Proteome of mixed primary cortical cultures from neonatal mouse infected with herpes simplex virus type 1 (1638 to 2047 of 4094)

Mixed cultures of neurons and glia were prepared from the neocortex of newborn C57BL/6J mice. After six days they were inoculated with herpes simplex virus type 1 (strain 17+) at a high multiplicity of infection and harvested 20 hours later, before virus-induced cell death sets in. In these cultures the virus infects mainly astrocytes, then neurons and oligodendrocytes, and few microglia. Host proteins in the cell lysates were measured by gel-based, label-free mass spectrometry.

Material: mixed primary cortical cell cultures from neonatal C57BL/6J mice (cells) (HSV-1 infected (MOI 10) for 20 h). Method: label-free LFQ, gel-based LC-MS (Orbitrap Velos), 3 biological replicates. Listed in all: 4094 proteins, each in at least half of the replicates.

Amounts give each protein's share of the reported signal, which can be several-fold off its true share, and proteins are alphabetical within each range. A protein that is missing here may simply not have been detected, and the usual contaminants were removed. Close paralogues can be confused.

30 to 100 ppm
symbol	protein
Abcf1	ATP-binding cassette sub-family F member 1
Abhd10	Palmitoyl-protein thioesterase ABHD10, mitochondrial
Acp1	Low molecular weight phosphotyrosine protein phosphatase
Acp2	Lysosomal acid phosphatase
Acsl6	Long-chain-fatty-acid--CoA ligase 6
Afdn	Afadin
Agk	Acylglycerol kinase, mitochondrial
Aimp2	Aminoacyl tRNA synthase complex-interacting multifunctional protein 2
Akr1e2	1,5-anhydro-D-fructose reductase
Amdhd2	N-acetylglucosamine-6-phosphate deacetylase
Anapc5	Anaphase-promoting complex subunit 5
Ap2s1	AP-2 complex subunit sigma
Ap3m1	AP-3 complex subunit mu-1
Appl2	DCC-interacting protein 13-beta
Arhgap35	Rho GTPase-activating protein 35
Arhgap5	Rho GTPase-activating protein 5
Arid1a	AT-rich interactive domain-containing protein 1A
Arl6ip5	PRA1 family protein 3
Arpc1a	Actin-related protein 2/3 complex subunit 1A
Arrb1	Beta-arrestin-1
Ass1	Argininosuccinate synthase
Atad1	Outer mitochondrial transmembrane helix translocase
Atad3a	ATPase family AAA domain-containing protein 3A
Baz1b	Tyrosine-protein kinase BAZ1B
Bicd2	Protein bicaudal D homolog 2
Bin1	Myc box-dependent-interacting protein 1
Blvra	Biliverdin reductase A
Bola2	BolA-like protein 2
Bri3bp	BRI3-binding protein
Btf3	Transcription factor BTF3
Camk2d	Calcium/calmodulin-dependent protein kinase type II subunit delta
Ccdc47	PAT complex subunit CCDC47
Cep170	Centrosomal protein of 170 kDa
Chmp4b	Charged multivesicular body protein 4b
Clasp2	CLIP-associating protein 2
Clns1a	Methylosome subunit pICln
Clptm1	Putative lipid scramblase CLPTM1
Clta	Clathrin light chain A
Clybl	Citramalyl-CoA lyase, mitochondrial
Cnot9	CCR4-NOT transcription complex subunit 9
Commd9	COMM domain-containing protein 9
Comt	Catechol O-methyltransferase
Coro1a	Coronin-1A
Coro1b	Coronin-1B
Cpped1	Serine/threonine-protein phosphatase CPPED1
Crym	Ketimine reductase mu-crystallin
Csrp1	Cysteine and glycine-rich protein 1
Ctsa	Lysosomal protective protein
Cul4b	Cullin-4B
Cuta	Protein CutA
Cyfip1	Cytoplasmic FMR1-interacting protein 1
Cyp51a1	Lanosterol 14-alpha demethylase
Dap3	Small ribosomal subunit protein mS29
Dcaf7	DDB1- and CUL4-associated factor 7
Dclk2	Serine/threonine-protein kinase DCLK2
Dlgap4	Disks large-associated protein 4
Dmd	Dystrophin
Dnah8	Dynein axonemal heavy chain 8
Dnajc9	DnaJ homolog subfamily C member 9
Dnph1	5-hydroxymethyl-dUMP N-hydrolase
Dpm1	Dolichol-phosphate mannosyltransferase subunit 1
Dpp7	Dipeptidyl peptidase 2
Dync1i1	Cytoplasmic dynein 1 intermediate chain 1
Edc4	Enhancer of mRNA-decapping protein 4
Egfr	Epidermal growth factor receptor
Elavl4	ELAV-like protein 4
Emc3	ER membrane protein complex subunit 3
Enpp6	Glycerophosphocholine cholinephosphodiesterase ENPP6
Entpd5	Ectonucleoside triphosphate diphosphohydrolase 5
Fam162a	Protein FAM162A
Fam3c	Protein FAM3C
Fcgbp	Mucin-2
Fkbp10	Peptidyl-prolyl cis-trans isomerase FKBP10
Flot1	Flotillin-1
Gabarapl2	Gamma-aminobutyric acid receptor-associated protein-like 2
Gbp3	Guanylate-binding protein 3
Gcdh	Glutaryl-CoA dehydrogenase, mitochondrial
Gfm1	Elongation factor G, mitochondrial
Gfpt1	Glutamine--fructose-6-phosphate aminotransferase [isomerizing] 1
Ggh	Gamma-glutamyl hydrolase
Ggt7	Glutathione hydrolase 7
Glipr2	Golgi-associated plant pathogenesis-related protein 1
Glrx5	Glutaredoxin-related protein 5, mitochondrial
Gmds	GDP-mannose 4,6 dehydratase
Gmppb	Mannose-1-phosphate guanylyltransferase catalytic subunit beta
Gng12	Guanine nucleotide-binding protein G(I)/G(S)/G(O) subunit gamma-12
Golga2	Golgin subfamily A member 2
Golga3	Golgin subfamily A member 3
Gtf2i	General transcription factor II-I
Hdgfl2	Hepatoma-derived growth factor-related protein 2
Hexa	Beta-hexosaminidase subunit alpha
Hint2	Adenosine 5'-monophosphoramidase HINT2
Hs2st1	Heparan sulfate 2-O-sulfotransferase 1
Hsd17b8	(3R)-3-hydroxyacyl-CoA dehydrogenase
Hsdl2	Hydroxysteroid dehydrogenase-like protein 2
Huwe1	E3 ubiquitin-protein ligase HUWE1
Ift22	Intraflagellar transport protein 22 homolog
Inpp1	Inositol polyphosphate 1-phosphatase
Jakmip3	Janus kinase and microtubule-interacting protein 3
Kalrn	Kalirin
Khdrbs3	KH domain-containing, RNA-binding, signal transduction-associated protein 3
Kifap3	Kinesin-associated protein 3
L1cam	Neural cell adhesion molecule L1
Lamtor2	Ragulator complex protein LAMTOR2
Lhfpl4	LHFPL tetraspan subfamily member 4 protein
Lnpep	Leucyl-cystinyl aminopeptidase
Luc7l3	Luc7-like protein 3
Man2c1	Alpha-mannosidase 2C1
Map1s	Microtubule-associated protein 1S
Marcksl1	MARCKS-related protein
Mblac2	Acyl-coenzyme A thioesterase MBLAC2
Mdp1	Magnesium-dependent phosphatase 1
Metap2	Methionine aminopeptidase 2
Mpdu1	Mannose-P-dolichol utilization defect 1 protein
Mrpl39	Large ribosomal subunit protein mL39
Mtrex	Exosome RNA helicase MTR4
Mtx1	Metaxin-1
Naga	Alpha-N-acetylgalactosaminidase
Napg	Gamma-soluble NSF attachment protein
Ncapd2	Condensin complex subunit 1
Ncapg	Non-SMC condensin I complex, subunit G
Ndrg3	Protein NDRG3
Ndufb7	NADH dehydrogenase [ubiquinone] 1 beta subcomplex subunit 7
Nfix	Nuclear factor 1 X-type
Nisch	Nischarin
Npl	N-acetylneuraminate lyase
Nup133	Nuclear pore complex protein Nup133
Ociad1	OCIA domain-containing protein 1
Ostf1	Osteoclast-stimulating factor 1
Paip1	Polyadenylate-binding protein-interacting protein 1
Pfdn6	Prefoldin subunit 6
Pgm2l1	Glucose 1,6-bisphosphate synthase
Pgp	Glycerol-3-phosphate phosphatase
Pigt	GPI-anchor transamidase component PIGT
Pitpnc1	Cytoplasmic phosphatidylinositol transfer protein 1
Plcd1	1-phosphatidylinositol 4,5-bisphosphate phosphodiesterase delta-1
Plcg1	1-phosphatidylinositol 4,5-bisphosphate phosphodiesterase gamma-1
Plxna2	Plexin-A2
Plxnb1	Plexin-B1
Polr2g	DNA-directed RNA polymerase II subunit RPB7
Pon2	Serum paraoxonase/arylesterase 2
Ppm1a	Protein phosphatase 1A
Ppp1r14b	Protein phosphatase 1 regulatory subunit 14B
Ppp1r21	Protein phosphatase 1 regulatory subunit 21
Praf2	PRA1 family protein 2
Prex1	Phosphatidylinositol 3,4,5-trisphosphate-dependent Rac exchanger 1 protein
Prpf31	U4/U6 small nuclear ribonucleoprotein Prp31
Prps1	Ribose-phosphate pyrophosphokinase 1
Psmb8	Proteasome subunit beta type-8
Psmd9	26S proteasome non-ATPase regulatory subunit 9
Q9CYS6	Uncharacterized protein C2orf72 homolog
Rab23	Ras-related protein Rab-23
Rab4b	Ras-related protein Rab-4B
Rab5a	Ras-related protein Rab-5A
Rab5b	Ras-related protein Rab-5B
Ranbp2	E3 SUMO-protein ligase RanBP2
Ranbp3	Ran-binding protein 3
Rbbp9	Serine hydrolase RBBP9
Rbm12	RNA-binding protein 12
Rmdn1	Regulator of microtubule dynamics protein 1
Rnps1	RNA-binding protein with serine-rich domain 1
Rpl24	Large ribosomal subunit protein eL24
Rpl29	Large ribosomal subunit protein eL29
Rras	Ras-related protein R-Ras
Rrm1	Ribonucleoside-diphosphate reductase large subunit
RtcA	RNA 3'-terminal phosphate cyclase
Sacs	Sacsin
Samhd1	Deoxynucleoside triphosphate triphosphohydrolase SAMHD1
Sbds	Ribosome maturation protein SBDS
Scrn2	Secernin-2
Sdf2l1	Stromal cell-derived factor 2-like protein 1
Sec13	Protein SEC13 homolog
Selenbp1/Selenbp2	Methanethiol oxidase
Serpine2	Glia-derived nexin
Slc1a4	Neutral amino acid transporter A
Sms	Spermine synthase
Snap91	Clathrin coat assembly protein AP180
Sort1	Sortilin
Sri	Sorcin
Stam	Signal transducing adapter molecule 1
Stat1	Signal transducer and activator of transcription 1
Steap4	Metalloreductase STEAP4
Sugp2	SURP and G-patch domain-containing protein 2
Syne3	Nesprin-3
Tbl1xr1	F-box-like/WD repeat-containing protein TBL1XR1
Tbl2	Transducin beta-like protein 2
Tgm2	Protein-glutamine gamma-glutamyltransferase 2
Thoc2	THO complex subunit 2
Tm9sf2	Transmembrane 9 superfamily member 2
Tmem33	Transmembrane protein 33
Tom1l2	TOM1-like protein 2
Tomm34	Mitochondrial import receptor subunit TOM34
Tpd52l2	Tumor protein D54
Trio	Triple functional domain protein
Tspan7	Tetraspanin-7
Txn2	Thioredoxin, mitochondrial
Ufd1	Ubiquitin recognition factor in ER-associated degradation protein 1
Ugt1a6	UDP-glucuronosyltransferase 1A6
Umps	Uridine 5'-monophosphate synthase
Uqcrq	Cytochrome b-c1 complex subunit 8
Urod	Uroporphyrinogen decarboxylase
Usp39	Ubiquitin carboxyl-terminal hydrolase 39
Usp47	Ubiquitin carboxyl-terminal hydrolase 47
Vma21	Vacuolar ATPase assembly integral membrane protein Vma21
Wdr77	Methylosome protein WDR77
Xpo5	Exportin-5
Xrcc6	X-ray repair cross-complementing protein 6

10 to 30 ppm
gene_name	protein_name
Aarsd1	Alanyl-tRNA editing protein Aarsd1
Abi1	Abl interactor 1
Ada	Adenosine deaminase
Add3	Gamma-adducin
Adhfe1	Hydroxyacid-oxoacid transhydrogenase, mitochondrial
Agfg1	Arf-GAP domain and FG repeat-containing protein 1
Ago1	Protein argonaute-1
Agps	Alkyldihydroxyacetonephosphate synthase, peroxisomal
Anxa11	Annexin A11
Ap1s1	AP-1 complex subunit sigma-1A
Ap3b1	AP-3 complex subunit beta-1
Arl1	ADP-ribosylation factor-like protein 1
Asph	Aspartyl/asparaginyl beta-hydroxylase
Atrx	Transcriptional regulator ATRX
Atxn2l	Ataxin-2-like protein
C3	Complement C3
Cacna2d1	Voltage-dependent calcium channel subunit alpha-2/delta-1
Cadm2	Cell adhesion molecule 2
Cbs	Cystathionine beta-synthase
Cbx5	Chromobox protein homolog 5
Ccar1	Cell division cycle and apoptosis regulator protein 1
Cdc42bpb	Serine/threonine-protein kinase MRCK beta
Cdc5l	Cell division cycle 5-like protein
Cdipt	CDP-diacylglycerol--inositol 3-phosphatidyltransferase
Cend1	Cell cycle exit and neuronal differentiation protein 1
Chmp1a	Charged multivesicular body protein 1a
Cnot7	CCR4-NOT transcription complex subunit 7
Cnrip1	CB1 cannabinoid receptor-interacting protein 1
Coa7	Cytochrome c oxidase assembly factor 7
Cp	Ceruloplasmin
Csnk1e	Casein kinase I isoform epsilon
Ctbp2	C-terminal-binding protein 2
Ctnnd1	Catenin delta-1
Cul2	Cullin-2
Dag1	Dystroglycan 1
Dcun1d1	DCN1-like protein 1
Ddx19a	ATP-dependent RNA helicase DDX19A
Dis3	Exosome complex exonuclease RRP44
Dlg2	Disks large homolog 2
Dlg3	Disks large homolog 3
Dnajc10	DnaJ homolog subfamily C member 10
Dnajc19	Mitochondrial import inner membrane translocase subunit TIM14
Dnm1	Dynamin-1
Dtd1	D-aminoacyl-tRNA deacylase 1
Echdc1	Ethylmalonyl-CoA decarboxylase
Eci2/Eci3	Enoyl-CoA delta isomerase 2
Edf1	Endothelial differentiation-related factor 1
Eef1e1	Eukaryotic translation elongation factor 1 epsilon-1
Enoph1	Enolase-phosphatase E1
Eny2	Transcription and mRNA export factor ENY2
Erap1	Endoplasmic reticulum aminopeptidase 1
Fahd2a	Oxaloacetate tautomerase Fahd2a, mitochondrial
FAM120A	Constitutive coactivator of PPAR-gamma-like protein 1
Fuom	Fucose mutarotase
Fut8	Alpha-(1,6)-fucosyltransferase
Fyco1	FYVE and coiled-coil domain-containing protein 1
Galk1	Galactokinase
Gfus	GDP-L-fucose synthase
Ghitm	Growth hormone-inducible transmembrane protein
Golt1b	Vesicle transport protein GOT1B
Gpm6b	Neuronal membrane glycoprotein M6-b
Gstm2	Glutathione S-transferase Mu 2
Gstm7	Glutathione S-transferase Mu 7
Gtpbp1	GTP-binding protein 1
Hagh	Hydroxyacylglutathione hydrolase, mitochondrial
Hepacam	Hepatic and glial cell adhesion molecule
Hm13	Signal peptide peptidase
Hmga1	High mobility group protein HMG-I/HMG-Y
Hmgcl	Hydroxymethylglutaryl-CoA lyase, mitochondrial
Hsd17b11	Estradiol 17-beta-dehydrogenase 11
Htatsf1	17S U2 SnRNP complex component HTATSF1
Htra2	Serine protease HTRA2, mitochondrial
Irgm1	Immunity-related GTPase family M protein 1
Kctd12	BTB/POZ domain-containing protein KCTD12
Kctd5	BTB/POZ domain-containing protein KCTD5
Kif3a	Kinesin-like protein KIF3A
Kpna6	Importin subunit alpha-7
Lamtor5	Ragulator complex protein LAMTOR5
Lhpp	Phospholysine phosphohistidine inorganic pyrophosphate phosphatase
Lpcat1	Lysophosphatidylcholine acyltransferase 1
Lrrc40	Leucine-rich repeat-containing protein 40
Lrrc57	Leucine-rich repeat-containing protein 57
Lztfl1	Leucine zipper transcription factor-like protein 1
Man2b1	Lysosomal alpha-mannosidase
Maneal	Glycoprotein endo-alpha-1,2-mannosidase-like protein
Map2k2	Dual specificity mitogen-activated protein kinase kinase 2
Mapre3	Microtubule-associated protein RP/EB family member 3
Mcu	Calcium uniporter protein, mitochondrial
Mecr	Enoyl-[acyl-carrier-protein] reductase, mitochondrial
Mest	Mesoderm-specific transcript protein
Mgst1	Microsomal glutathione S-transferase 1
Mmut	Methylmalonyl-CoA mutase, mitochondrial
Mob1a/Mob1b	MOB kinase activator 1A
Mpdz	Multiple PDZ domain protein
Mpi	Mannose-6-phosphate isomerase
Mpst	3-mercaptopyruvate sulfurtransferase
Mrpl1	Large ribosomal subunit protein uL1m
Mrpl13	Large ribosomal subunit protein uL13m
Mrpl28	Large ribosomal subunit protein bL28m
Mrps23	Small ribosomal subunit protein mS23
Mrps26	Small ribosomal subunit protein mS26
Mrps34	Small ribosomal subunit protein mS34
Mvd	Diphosphomevalonate decarboxylase
Nagk	N-acetyl-D-glucosamine kinase
Nampt	Nicotinamide phosphoribosyltransferase
Ndst1	Bifunctional heparan sulfate N-deacetylase/N-sulfotransferase 1
Ndufaf7	Protein arginine methyltransferase NDUFAF7, mitochondrial
Nr2f1	COUP transcription factor 1
Nrxn1	Neurexin-1
Ntm	Neurotrimin
Nudt11/Nudt10	Diphosphoinositol polyphosphate phosphohydrolase 3-beta
Nup205	Nucleoporin 205
Nup93	Nuclear pore complex protein Nup93
Nxf1	Nuclear RNA export factor 1
Nxn	Nucleoredoxin
Oxa1l	Mitochondrial inner membrane protein OXA1L
Pacsin2	Protein kinase C and casein kinase substrate in neurons protein 2
Pals2	Protein PALS2
Pdcd10	Programmed cell death protein 10
Pdcd6	Programmed cell death protein 6
Pdhx	Pyruvate dehydrogenase protein X component, mitochondrial
Pik3r1	Phosphatidylinositol 3-kinase regulatory subunit alpha
Pin4	Peptidyl-prolyl cis-trans isomerase NIMA-interacting 4
Plrg1	Pleiotropic regulator 1
Pnn	Pinin
Poglut1	Protein O-glucosyltransferase 1
Polr2c	DNA-directed RNA polymerase II subunit RPB3
Ppil1	Peptidyl-prolyl cis-trans isomerase-like 1
Ppp1r10	Serine/threonine-protein phosphatase 1 regulatory subunit 10
Ppp3r1	Calcineurin subunit B type 1
Ppp4r3a	Serine/threonine-protein phosphatase 4 regulatory subunit 3A
Prcp	Lysosomal Pro-X carboxypeptidase
Prepl	Prolyl endopeptidase-like
Prkacb	cAMP-dependent protein kinase catalytic subunit beta
Prkra	Interferon-inducible double-stranded RNA-dependent protein kinase activator A
Prp4k	Serine/threonine-protein kinase PRP4 homolog
Prpsap1	Phosphoribosyl pyrophosphate synthase-associated protein 1
Psmg3	Proteasome assembly chaperone 3
Pter	N-acetyltaurine hydrolase
Ptges3	Prostaglandin E synthase 3
Rab35	Ras-related protein Rab-35
Rab8a	Ras-related protein Rab-8A
Rab9a	Ras-related protein Rab-9A
Rabggta	Geranylgeranyl transferase type-2 subunit alpha
Rabggtb	Geranylgeranyl transferase type-2 subunit beta
Rac3	Ras-related C3 botulinum toxin substrate 3
Rbfox2/Rbfox1	RNA binding protein fox-1 homolog 2
Rhot1	Mitochondrial Rho GTPase 1
Rock2	Rho-associated protein kinase 2
Rprd1b	Regulation of nuclear pre-mRNA domain-containing protein 1B
Rps27	Small ribosomal subunit protein eS27
S100a1	Protein S100-A1
Scamp1	Secretory carrier-associated membrane protein 1
Sec24d	SEC24 homolog D, COPII coat complex component
Selenof	Selenoprotein F
Setd7	Histone-lysine N-methyltransferase SETD7
Sez6l2	Seizure 6-like protein 2
Sf3b5	Splicing factor 3B subunit 5
Sf3b6	Splicing factor 3B subunit 6
Shroom2	Protein Shroom2
Sirpa	Tyrosine-protein phosphatase non-receptor type substrate 1
Slc12a9	Solute carrier family 12 member 9
Slc16a1	Monocarboxylate transporter 1
Slc32a1	Vesicular inhibitory amino acid transporter
Slc7a5	Large neutral amino acids transporter small subunit 1
Smap1	Stromal membrane-associated protein 1
Snx5	Sorting nexin-5
Spin1	Spindlin-1
Spryd4	SPRY domain-containing protein 4
Srpk2	SRSF protein kinase 2
Ssbp1	Single-stranded DNA-binding protein, mitochondrial
Stom	Stomatin
Stub1	E3 ubiquitin-protein ligase CHIP
Sun2	SUN domain-containing protein 2
Surf4	Surfeit locus protein 4
Syne2	Nesprin-2
Taco1	Translational activator of cytochrome c oxidase 1
Tbcd	Tubulin-specific chaperone D
Tcerg1	Transcription elongation regulator 1
Tecr	Very-long-chain enoyl-CoA reductase
Thrap3	Thyroid hormone receptor-associated protein 3
Tmem35a	Novel acetylcholine receptor chaperone
Tom1	Target of Myb1 membrane trafficking protein
Top2a	DNA topoisomerase 2-alpha
Top3b	DNA topoisomerase 3-beta-1
Tpmt	Thiopurine S-methyltransferase
Trmt112	Multifunctional methyltransferase subunit TRM112-like protein
Tsfm	Elongation factor Ts, mitochondrial
Tubb4a	Tubulin beta-4A chain
Txnrd3	Thioredoxin reductase 3
Uba6	Ubiquitin-like modifier-activating enzyme 6
Ube2d2	Ubiquitin-conjugating enzyme E2 D2
Ube2o	(E3-independent) E2 ubiquitin-conjugating enzyme UBE2O
Ube2r2	Ubiquitin-conjugating enzyme E2 R2
Uchl5	Ubiquitin carboxyl-terminal hydrolase isozyme L5
Usp4	Ubiquitin carboxyl-terminal hydrolase 4
Usp8	Ubiquitin carboxyl-terminal hydrolase 8
Vps28	Vacuolar protein sorting-associated protein 28 homolog
Vrk1	Serine/threonine-protein kinase VRK1
Vti1b	Vesicle transport through interaction with t-SNAREs homolog 1B
Wdr48	WD repeat-containing protein 48
Zfp947	Predicted gene, EG210853
Znf326	DBIRD complex subunit ZNF326